Pseudomonas aeruginosa PA4380 histidine kinase [Q9HW22]

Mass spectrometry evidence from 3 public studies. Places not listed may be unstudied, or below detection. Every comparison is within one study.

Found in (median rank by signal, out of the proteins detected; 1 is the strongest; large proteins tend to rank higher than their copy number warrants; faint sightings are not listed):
• cultured cells (Pseudomonas aeruginosa with Pseudomonas phage WCHPA-P1) | rank 2100 of 3400 (1 study)
• cultured cells | rank 2600 of 3900 (1 study)

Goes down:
• hydrogen peroxide (2 h) vs untreated 2 h control — Pseudomonas aeruginosa clinical isolate LESB58 grown in cation-adjusted Mueller-Hinton broth — 2.1-fold (n=4)